**Pseudomonas aeruginosa PA2982 Biopolymer transporter ExbD [Q9HZM2]**

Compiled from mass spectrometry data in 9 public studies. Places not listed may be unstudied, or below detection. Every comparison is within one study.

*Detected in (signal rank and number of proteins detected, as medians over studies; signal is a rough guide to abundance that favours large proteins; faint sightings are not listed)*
- cultured cells (Pseudomonas aeruginosa with Pseudomonas phage WCHPA-P1): rank 860 of 3400 (1 study)
- intracellular in epithelial cells (Pseudomonas aeruginosa with Homo sapiens): rank 1600 of 4200 (1 study)
- cultured cells: rank 1900 of 3500 (6 studies, 890 to 2600)
- cultured cells (Pseudomonas aeruginosa with Pseudomonas phage phiKZ): rank 1800 of 3000 (2 studies, 1500 to 2100)

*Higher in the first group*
- carbenicillin (4 h) vs untreated 4 h control, in Pseudomonas aeruginosa clinical isolate LESB58 grown in cation-adjusted Mueller-Hinton broth: 2.4-fold (n=4)
- oxaborole-resistant mutant 10 vs wild type, in Pseudomonas aeruginosa cultured in LB medium to early stationary phase: 1.9-fold (n=4)
- oxaborole-resistant mutant 11 vs wild type, in Pseudomonas aeruginosa cultured in LB medium to early stationary phase: 1.8-fold (n=4)